Gallus gallus BLOC1S5 – Biogenesis of lysosome-related organelles complex 1 subunit 5

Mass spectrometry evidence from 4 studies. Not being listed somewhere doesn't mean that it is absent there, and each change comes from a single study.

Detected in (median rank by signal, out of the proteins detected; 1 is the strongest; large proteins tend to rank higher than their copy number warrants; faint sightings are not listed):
- chondrogenic micromass culture; no. 1500 of 5900 (1 study)
- midbrain; no. 2900 of 5800 (1 study)
- DT40 cells; no. 3800 of 6100 (1 study)

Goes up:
- chondrogenic micromass cultures from chicken embryonic limb bud chondroprogenitor cells | day 15 vs day 1 of chondrogenic culture | 2.4× (n=3)

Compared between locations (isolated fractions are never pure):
- Gallus gallus embryo cells | migrasomes (collagen) vs cell body | 1.5× lower (n=3)
- Gallus gallus embryo cells | migrasomes (trypsin) vs cell body | 1.6× lower (n=2)